hpl-2 Chromobox protein homolog hpl-2 in Caenorhabditis elegans [G5EDE2]

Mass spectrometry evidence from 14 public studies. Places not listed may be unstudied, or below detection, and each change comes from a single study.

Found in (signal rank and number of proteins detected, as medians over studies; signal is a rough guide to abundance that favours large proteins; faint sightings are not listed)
- embryo; no. 1100 of 1900 (1 study)
- L4 larva; no. 2100 of 6000 (1 study)
- whole organism; no. 2100 of 4800 (4 studies, 1900 to 2700)
- whole body; no. 2900 of 5200 (3 studies, 2700 to 3200)
- whole animal; no. 2900 of 5000 (3 studies, 2600 to 3100)
- young adult; no. 3100 of 5400 (1 study)

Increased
- day 5 vs day 1 of adulthood, wild type, in whole adult C. elegans worms: 2.3x (n=4)